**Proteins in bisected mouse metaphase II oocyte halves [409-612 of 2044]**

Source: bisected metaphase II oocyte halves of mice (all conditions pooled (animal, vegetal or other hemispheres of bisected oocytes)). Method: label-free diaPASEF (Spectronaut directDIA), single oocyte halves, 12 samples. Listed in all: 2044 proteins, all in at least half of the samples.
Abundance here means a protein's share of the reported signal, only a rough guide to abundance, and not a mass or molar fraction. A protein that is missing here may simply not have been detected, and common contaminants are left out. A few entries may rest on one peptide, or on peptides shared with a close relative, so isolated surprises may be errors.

| rank | gene name | description | amount (%) | seen in |
| --- | --- | --- | --- | --- |
| 409 | Prdx6 | Peroxiredoxin-6 | 0.035 | 12/12 |
| 410 | Nasp | Isoform of Q99MD9, Nuclear autoantigenic sperm protein | 0.035 | 12/12 |
| 411 | Mecr | Enoyl-[acyl-carrier-protein] reductase, mitochondrial | 0.035 | 12/12 |
| 412 | Pls3 | Isoform of Q99K51, Plastin-3 | 0.035 | 12/12 |
| 413 | Col5a1 | Collagen alpha-1(V) chain | 0.035 | 11/12 |
| 414 | Gm20431 | Gm20431 readthrough, Predicted gene 20431 | 0.035 | 12/12 |
| 415 | Rplp2 | Large ribosomal subunit protein P2 | 0.035 | 12/12 |
| 416 | Pacsin2 | Protein kinase C and casein kinase substrate in neurons protein 2 | 0.034 | 12/12 |
| 417 | Rps27 | Small ribosomal subunit protein eS27 | 0.034 | 12/12 |
| 418 | Arhgef28 | Rho guanine nucleotide exchange factor 28 | 0.034 | 12/12 |
| 419 | Ddx19a | ATP-dependent RNA helicase DDX19A | 0.034 | 12/12 |
| 420 | Hdgf | Hepatoma-derived growth factor | 0.034 | 12/12 |
| 421 | Mpo/Epx | Myeloperoxidase | 0.034 | 10/12 |
| 422 | Dcakd | Dephospho-CoA kinase domain-containing protein | 0.034 | 12/12 |
| 423 | Dnm1l | Dynamin-1-like protein | 0.034 | 12/12 |
| 424 | Nexn | Nexilin | 0.034 | 12/12 |
| 425 | Ddost | Dolichyl-diphosphooligosaccharide--protein glycosyltransferase 48 kDa subunit | 0.034 | 12/12 |
| 426 | C1qbp | Isoform of O35658, Complement component 1 Q subcomponent-binding protein, mitochondrial | 0.034 | 12/12 |
| 427 | Rpl17 | Large ribosomal subunit protein uL22 | 0.033 | 12/12 |
| 428 | H1-2/H1-3 | Histone H1.2 | 0.033 | 12/12 |
| 429 | Rars1 | Arginine--tRNA ligase, cytoplasmic | 0.033 | 12/12 |
| 430 | Gstt2 | Glutathione S-transferase theta-2 | 0.033 | 12/12 |
| 431 | Cox6b1 | Cytochrome c oxidase subunit 6B1 | 0.033 | 12/12 |
| 432 | Mad2l1 | Mitotic spindle assembly checkpoint protein MAD2A | 0.033 | 12/12 |
| 433 | Pdhb | Pyruvate dehydrogenase E1 component subunit beta, mitochondrial | 0.033 | 12/12 |
| 434 | Ube2g1 | Ubiquitin-conjugating enzyme E2 G1 | 0.033 | 12/12 |
| 435 | Eif3i | Eukaryotic translation initiation factor 3 subunit I | 0.033 | 11/12 |
| 436 | Rpl26 | Large ribosomal subunit protein uL24 | 0.033 | 12/12 |
| 437 | Timm10 | Mitochondrial import inner membrane translocase subunit Tim10 | 0.032 | 12/12 |
| 438 | Rps10 | Small ribosomal subunit protein eS10 | 0.032 | 12/12 |
| 439 | Creld2 | Protein disulfide isomerase Creld2 | 0.032 | 12/12 |
| 440 | Capza1 | F-actin-capping protein subunit alpha-1 | 0.032 | 12/12 |
| 441 | Omt2a | Oocyte maturation, alpha | 0.032 | 12/12 |
| 442 | D6Ertd527e | Isoform of A0A0N4SWI3, DNA segment, Chr 6, ERATO Doi 527,-expressed | 0.032 | 12/12 |
| 443 | Eif6 | Eukaryotic translation initiation factor 6 | 0.032 | 12/12 |
| 444 | Dlgap4 | Disks large-associated protein 4 | 0.032 | 12/12 |
| 445 | Pabpc1 | Polyadenylate-binding protein 1 | 0.032 | 12/12 |
| 446 | Txndc5 | Thioredoxin domain-containing protein 5 | 0.032 | 12/12 |
| 447 | Fbxw20 | F-box and WD-40 domain protein 12 | 0.032 | 12/12 |
| 448 | Rpl35 | Large ribosomal subunit protein uL29 | 0.032 | 12/12 |
| 449 | Usp9x | Ubiquitin carboxyl-terminal hydrolase 9X | 0.031 | 12/12 |
| 450 | Igbp1 | Immunoglobulin-binding protein 1 | 0.031 | 12/12 |
| 451 | Cops6 | COP9 signalosome complex subunit 6 | 0.031 | 12/12 |
| 452 | Edc4 | Enhancer of mRNA-decapping protein 4 | 0.031 | 12/12 |
| 453 | Ski | Isoform of Q60698, Proto-oncogene c-Ski | 0.031 | 12/12 |
| 454 | Nme1 | Nucleoside diphosphate kinase A | 0.031 | 10/12 |
| 455 | Glrx3 | Glutaredoxin-3 | 0.031 | 12/12 |
| 456 | Rpl32 | Large ribosomal subunit protein eL32 | 0.031 | 12/12 |
| 457 | AU015836 | AU015836 protein | 0.031 | 12/12 |
| 458 | Ppa1 | Inorganic pyrophosphatase | 0.031 | 12/12 |
| 459 | Eif2s1 | Eukaryotic translation initiation factor 2 subunit 1 | 0.031 | 12/12 |
| 460 | Rpl10a | Isoform of P53026, Ribosomal protein | 0.031 | 12/12 |
| 461 | Pfdn2 | Prefoldin subunit 2 | 0.031 | 12/12 |
| 462 | Aspscr1 | Tether containing UBX domain for GLUT4 | 0.031 | 12/12 |
| 463 | Tomm34 | Mitochondrial import receptor subunit TOM34 | 0.031 | 12/12 |
| 464 | Actn4 | Alpha-actinin-4 | 0.031 | 12/12 |
| 465 | Map4 | Microtubule-associated protein 4 | 0.03 | 12/12 |
| 466 | Cdv3 | Protein CDV3 | 0.03 | 12/12 |
| 467 | Eif2s3x | Eukaryotic translation initiation factor 2 subunit 3, X-linked | 0.03 | 12/12 |
| 468 | Actr2 | Actin-related protein 2 | 0.03 | 12/12 |
| 469 | Erp29 | Endoplasmic reticulum resident protein 29 | 0.03 | 12/12 |
| 470 | Rps3a | Small ribosomal subunit protein eS1 | 0.03 | 12/12 |
| 471 | Ube2l3 | Ubiquitin-conjugating enzyme E2 L3 | 0.03 | 12/12 |
| 472 | Ptbp2 | Polypyrimidine tract-binding protein 2 | 0.03 | 12/12 |
| 473 | Rps6 | Small ribosomal subunit protein eS6 | 0.03 | 12/12 |
| 474 | Tuba4a | Tubulin alpha-4A chain | 0.03 | 12/12 |
| 475 | Rpl13a | Large ribosomal subunit protein uL13 | 0.029 | 12/12 |
| 476 | Sec13 | Protein SEC13 homolog | 0.029 | 12/12 |
| 477 | Zar1 | Zygote arrest protein 1 | 0.029 | 12/12 |
| 478 | Dcaf8 | DDB1- and CUL4-associated factor 8 | 0.029 | 12/12 |
| 479 | Ppp1r10 | Serine/threonine-protein phosphatase 1 regulatory subunit 10 | 0.029 | 12/12 |
| 480 | Lgals1 | Galectin-1 | 0.029 | 12/12 |
| 481 | Rps26 | Small ribosomal subunit protein eS26 | 0.029 | 12/12 |
| 482 | Rpl6 | Large ribosomal subunit protein eL6 | 0.029 | 12/12 |
| 483 | Mea1 | Male-enhanced antigen 1 | 0.028 | 12/12 |
| 484 | Upf1 | Regulator of nonsense transcripts 1 | 0.028 | 12/12 |
| 485 | Flnb | Filamin-B | 0.028 | 12/12 |
| 486 | Bola2 | BolA-like protein 2 | 0.028 | 12/12 |
| 487 | Atp5f1d | ATP synthase F(1) complex subunit delta, mitochondrial | 0.028 | 12/12 |
| 488 | Psmd6 | 26S proteasome non-ATPase regulatory subunit 6 | 0.028 | 12/12 |
| 489 | Xpo1 | Exportin-1 | 0.028 | 12/12 |
| 490 | Rpl36a | Large ribosomal subunit protein eL42 | 0.028 | 11/12 |
| 491 | Ube2i | SUMO-conjugating enzyme UBC9 | 0.028 | 12/12 |
| 492 | Cct3 | T-complex protein 1 subunit gamma | 0.028 | 12/12 |
| 493 | Cyc1 | Cytochrome c1, heme protein, mitochondrial | 0.028 | 12/12 |
| 494 | Atp6v1a | V-type proton ATPase catalytic subunit A | 0.028 | 12/12 |
| 495 | Pfn2 | Profilin-2 | 0.028 | 12/12 |
| 496 | Dynlrb1 | Dynein light chain roadblock-type 1 | 0.028 | 12/12 |
| 497 | Rpl18 | Large ribosomal subunit protein eL18 | 0.028 | 12/12 |
| 498 | Hadha | Trifunctional enzyme subunit alpha, mitochondrial | 0.028 | 12/12 |
| 499 | Uqcrfs1 | Cytochrome b-c1 complex subunit Rieske, mitochondrial | 0.028 | 12/12 |
| 500 | Gnb4 | Guanine nucleotide-binding protein subunit beta-4 | 0.027 | 12/12 |
| 501 | Eif3k | Eukaryotic translation initiation factor 3 subunit K | 0.027 | 12/12 |
| 502 | Sec23a | Protein transport protein Sec23A | 0.027 | 12/12 |
| 503 | Phpt1 | 14 kDa phosphohistidine phosphatase | 0.027 | 12/12 |
| 504 | Rhot1 | Mitochondrial Rho GTPase 1 | 0.027 | 12/12 |
| 505 | Dlst | Dihydrolipoyllysine-residue succinyltransferase component of 2-oxoglutarate dehydrogenase complex, mitochondrial | 0.027 | 12/12 |
| 506 | Chchd2 | Coiled-coil-helix-coiled-coil-helix domain-containing protein 2 | 0.027 | 12/12 |
| 507 | Hpcal1 | Hippocalcin-like protein 1 | 0.027 | 12/12 |
| 508 | Idh3g | Isocitrate dehydrogenase [NAD] subunit gamma 1, mitochondrial | 0.027 | 12/12 |
| 509 | Rhoa | Transforming protein RhoA | 0.027 | 12/12 |
| 510 | Mthfd1 | C-1-tetrahydrofolate synthase, cytoplasmic | 0.026 | 12/12 |
| 511 | Lman2 | Vesicular integral-membrane protein VIP36 | 0.026 | 12/12 |
| 512 | Ndufb5 | NADH dehydrogenase [ubiquinone] 1 beta subcomplex subunit 5, mitochondrial | 0.026 | 12/12 |
| 513 | Gars1 | Glycine--tRNA ligase | 0.026 | 12/12 |
| 514 | Atp1a1 | Sodium/potassium-transporting ATPase subunit alpha-1 | 0.026 | 12/12 |
| 515 | Naa50 | N-alpha-acetyltransferase 50 | 0.026 | 12/12 |
| 516 | Atp6v1g1 | V-type proton ATPase subunit G 1 | 0.026 | 12/12 |
| 517 | Tmed7 | Transmembrane p24-trafficking protein 7 | 0.026 | 12/12 |
| 518 | Dnajc7 | DnaJ homolog subfamily C member 7 | 0.026 | 12/12 |
| 519 | Pgd | 6-phosphogluconate dehydrogenase, decarboxylating | 0.026 | 12/12 |
| 520 | Anxa1 | Annexin A1 | 0.026 | 12/12 |
| 521 | Psmc1 | 26S proteasome regulatory subunit 4 | 0.026 | 12/12 |
| 522 | Khdc1a/Khdc1c | KH homology domain-containing protein 1A | 0.026 | 12/12 |
| 523 | Gbe1 | 1,4-alpha-glucan-branching enzyme | 0.026 | 12/12 |
| 524 | Rpl7 | Large ribosomal subunit protein uL30 | 0.026 | 12/12 |
| 525 | Arpc2 | Actin-related protein 2/3 complex subunit 2 | 0.026 | 12/12 |
| 526 | Sumo2 | Small ubiquitin-related modifier 2 | 0.026 | 12/12 |
| 527 | Atl1 | Atlastin-1 | 0.026 | 12/12 |
| 528 | Tkt | Transketolase | 0.026 | 12/12 |
| 529 | Tfam | Transcription factor A, mitochondrial | 0.026 | 12/12 |
| 530 | Lmna | Prelamin-A/C | 0.026 | 12/12 |
| 531 | Copb2 | Coatomer subunit beta' | 0.026 | 12/12 |
| 532 | Ogdhl | Isoform of E9Q7L0, Oxoglutarate dehydrogenase (succinyl-transferring) | 0.025 | 12/12 |
| 533 | Vps29 | Vacuolar protein sorting-associated protein 29 | 0.025 | 12/12 |
| 534 | S100a10 | Protein S100-A10 | 0.025 | 12/12 |
| 535 | Rpl21 | Large ribosomal subunit protein eL21 | 0.025 | 12/12 |
| 536 | Cdk5 | Cyclin-dependent kinase 5 | 0.025 | 12/12 |
| 537 | Plat | Tissue-type plasminogen activator | 0.025 | 12/12 |
| 538 | Rab21 | Ras-related protein Rab-21 | 0.025 | 12/12 |
| 539 | Capn2 | Calpain-2 catalytic subunit | 0.025 | 11/12 |
| 540 | Copz1 | Coatomer subunit zeta-1 | 0.025 | 12/12 |
| 541 | Clpb | Mitochondrial disaggregase | 0.025 | 12/12 |
| 542 | Sec61a1 | Protein transport protein Sec61 subunit alpha isoform 1 | 0.025 | 12/12 |
| 543 | Tm9sf2 | Transmembrane 9 superfamily member 2 | 0.025 | 12/12 |
| 544 | Rragc | Ras-related GTP-binding protein C | 0.025 | 12/12 |
| 545 | Eif4g1 | Isoform of Q6NZJ6, Eukaryotic translation initiation factor 4 gamma 1 | 0.025 | 12/12 |
| 546 | Txn | Thioredoxin | 0.025 | 12/12 |
| 547 | Scp2 | Sterol carrier protein 2 | 0.025 | 12/12 |
| 548 | Srsf7 | Serine/arginine-rich splicing factor 7 | 0.025 | 12/12 |
| 549 | Daglb | Diacylglycerol lipase-beta | 0.025 | 12/12 |
| 550 | Rpl11 | Large ribosomal subunit protein uL5 | 0.025 | 12/12 |
| 551 | Ipo5 | Importin-5 | 0.025 | 12/12 |
| 552 | Rraga | Ras-related GTP-binding protein A | 0.025 | 12/12 |
| 553 | Sfpq | Splicing factor, proline- and glutamine-rich | 0.025 | 12/12 |
| 554 | Rps28 | Small ribosomal subunit protein eS28 | 0.025 | 12/12 |
| 555 | Mdh1 | Malate dehydrogenase, cytoplasmic | 0.025 | 12/12 |
| 556 | Eif4e | Eukaryotic translation initiation factor 4E | 0.025 | 12/12 |
| 557 | Nlrp9a | NACHT, LRR and PYD domains-containing protein 9A | 0.024 | 12/12 |
| 558 | Atic | Bifunctional purine biosynthesis protein ATIC | 0.024 | 12/12 |
| 559 | Wdr82 | WD repeat-containing protein 82 | 0.024 | 12/12 |
| 560 | Rpl14 | Large ribosomal subunit protein eL14 | 0.024 | 12/12 |
| 561 | Afdn | Afadin | 0.024 | 12/12 |
| 562 | Atp5pd | ATP synthase peripheral stalk subunit d, mitochondrial | 0.024 | 12/12 |
| 563 | Qars1 | Glutamine--tRNA ligase | 0.024 | 12/12 |
| 564 | Tacc2 | Isoform of Q9JJG0, Transforming acidic coiled-coil-containing protein 2 | 0.024 | 12/12 |
| 565 | Rab3gap2 | Rab3 GTPase-activating protein non-catalytic subunit | 0.024 | 12/12 |
| 566 | Arl6ip1 | ADP-ribosylation factor-like protein 6-interacting protein 1 | 0.024 | 12/12 |
| 567 | Eprs1 | Bifunctional glutamate/proline--tRNA ligase | 0.024 | 12/12 |
| 568 | Ftl1 | Ferritin light chain 1 | 0.024 | 12/12 |
| 569 | Gatd3 | Glutamine amidotransferase-like class 1 domain-containing protein 3, mitochondrial | 0.024 | 12/12 |
| 570 | Akap12 | A-kinase anchor protein 12 | 0.024 | 12/12 |
| 571 | Flna | Filamin-A | 0.024 | 12/12 |
| 572 | Col1a1 | Collagen alpha-1(I) chain | 0.024 | 12/12 |
| 573 | Ddi2 | Protein DDI1 homolog 2 | 0.024 | 12/12 |
| 574 | Abhd12 | Lysophosphatidylserine lipase ABHD12 | 0.023 | 12/12 |
| 575 | Bgn | Biglycan | 0.023 | 12/12 |
| 576 | Dync1h1 | Cytoplasmic dynein 1 heavy chain 1 | 0.023 | 12/12 |
| 577 | Pank2 | Pantothenate kinase 2, mitochondrial | 0.023 | 12/12 |
| 578 | Ubl5 | Ubiquitin-like protein 5 | 0.023 | 12/12 |
| 579 | Tubb3 | Tubulin beta-3 chain | 0.023 | 12/12 |
| 580 | Tufm | Elongation factor Tu, mitochondrial | 0.023 | 12/12 |
| 581 | Vac14 | Protein VAC14 homolog | 0.023 | 12/12 |
| 582 | Psmd13 | 26S proteasome non-ATPase regulatory subunit 13 | 0.023 | 12/12 |
| 583 | Pdzk1 | Na(+)/H(+) exchange regulatory cofactor NHE-RF3 | 0.023 | 12/12 |
| 584 | Arhgdib | Rho GDP-dissociation inhibitor 2 | 0.023 | 11/12 |
| 585 | Eef1b | Elongation factor 1-beta | 0.023 | 12/12 |
| 586 | Dnajc9 | DnaJ homolog subfamily C member 9 | 0.023 | 12/12 |
| 587 | Khdrbs1 | KH domain-containing, RNA-binding, signal transduction-associated protein 1 | 0.023 | 12/12 |
| 588 | Btf3l4 | Transcription factor BTF3 homolog 4 | 0.023 | 12/12 |
| 589 | Ddx21 | Nucleolar RNA helicase 2 | 0.023 | 11/12 |
| 590 | Strn | Striatin | 0.023 | 12/12 |
| 591 | Atp5po | ATP synthase peripheral stalk subunit OSCP, mitochondrial | 0.023 | 12/12 |
| 592 | Actr3 | Actin-related protein 3 | 0.023 | 12/12 |
| 593 | Hmgb2 | High mobility group protein B2 | 0.023 | 12/12 |
| 594 | Sdhd | Succinate dehydrogenase [ubiquinone] cytochrome b small subunit, mitochondrial | 0.023 | 12/12 |
| 595 | Atp6v0d1 | V-type proton ATPase subunit d 1 | 0.022 | 12/12 |
| 596 | Oas1c | Inactive 2'-5' oligoadenylate synthetase 1C | 0.022 | 12/12 |
| 597 | Vma22 | Vacuolar ATPase assembly protein VMA22 | 0.022 | 12/12 |
| 598 | Ift172 | Intraflagellar transport protein 172 homolog | 0.022 | 11/12 |
| 599 | Hnrnph1 | Heterogeneous nuclear ribonucleoprotein H | 0.022 | 11/12 |
| 600 | Rpl35a | Large ribosomal subunit protein eL33 | 0.022 | 12/12 |
| 601 | Uqcrc2 | Cytochrome b-c1 complex subunit 2, mitochondrial | 0.022 | 12/12 |
| 602 | QNG1 | Queuosine 5'-phosphate N-glycosylase/hydrolase | 0.022 | 12/12 |
| 603 | Snx12 | Sorting nexin-12 | 0.022 | 12/12 |
| 604 | Idh3b | Isocitrate dehydrogenase | 0.022 | 12/12 |
| 605 | Rpl12 | Large ribosomal subunit protein uL11 | 0.022 | 12/12 |
| 606 | Chchd3 | MICOS complex subunit Mic19 | 0.022 | 12/12 |
| 607 | Anxa6 | Annexin A6 | 0.022 | 12/12 |
| 608 | Nipsnap1 | Protein NipSnap homolog 1 | 0.022 | 12/12 |
| 609 | Fmod | Fibromodulin | 0.022 | 12/12 |
| 610 | Crym | Ketimine reductase mu-crystallin | 0.022 | 12/12 |
| 611 | Kbtbd7 | Kelch repeat and BTB (POZ) domain-containing 7 | 0.021 | 12/12 |
| 612 | Surf4 | Surfeit locus protein 4 | 0.021 | 12/12 |